## Triticum aestivum LOC123112454 NAD(P)-binding domain-containing protein

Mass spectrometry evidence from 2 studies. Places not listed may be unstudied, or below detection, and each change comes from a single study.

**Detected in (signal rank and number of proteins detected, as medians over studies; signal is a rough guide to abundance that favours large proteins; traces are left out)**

leaf | #960 of 4100 (1 study)

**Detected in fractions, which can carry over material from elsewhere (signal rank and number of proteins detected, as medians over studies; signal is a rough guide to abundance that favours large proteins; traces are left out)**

leaf, chloroplasts | #51 of 550 (1 study)

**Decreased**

leaves of hydroponically grown wheat seedlings (cultivar Leningradskaya 6) | drought (20% PEG-6000, 8 days) vs control | 1.8x (n=3)